== Pseudomonas putida fliL, Flagellar protein FliL ==

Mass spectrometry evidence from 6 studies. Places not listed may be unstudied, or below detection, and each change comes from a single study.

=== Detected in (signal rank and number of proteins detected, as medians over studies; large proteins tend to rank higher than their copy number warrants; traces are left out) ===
- cultured cells | #1300 of 2400 (4 studies, 1100 to 1500)

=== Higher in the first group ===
- CRISPRi PP_0368+PP_0812+PP_0813+PP_0815 vs control strain — Pseudomonas putida KT2440 CRISPRi strains engineered for isoprenol production — 1.8× (n=3)
- CRISPRi PP_0368+PP_0812+PP_0815+PP_2136 vs control strain — Pseudomonas putida KT2440 CRISPRi strains engineered for isoprenol production — 1.9× (n=3)

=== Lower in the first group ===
- 24 h vs 8 h in deepwell plates — Pseudomonas putida KT2440 engineered strain 2595 — quantified only in deepwell 8 h (n=3)
- 48 h vs 8 h in tubes — Pseudomonas putida KT2440 engineered strain 2595 — quantified only in tube 8 h (n=3)